thrC – Threonine synthase, Yersinia pestis [A0A5P8YKD2]

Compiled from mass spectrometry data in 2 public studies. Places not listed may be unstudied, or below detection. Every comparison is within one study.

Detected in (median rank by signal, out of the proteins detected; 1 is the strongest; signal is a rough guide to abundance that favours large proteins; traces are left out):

  cultured cells [rank 270 of 1600 (1 study)]
  flea proventriculus (Yersinia pestis with Xenopsylla cheopis) [rank 670 of 1300 (1 study)]

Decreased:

  Yersinia pestis KIM10+ grown in LB broth at 37 °C to mid-exponential phase; hdfR deletion vs wild type, grown at 37 °C: 1.5× (n=5)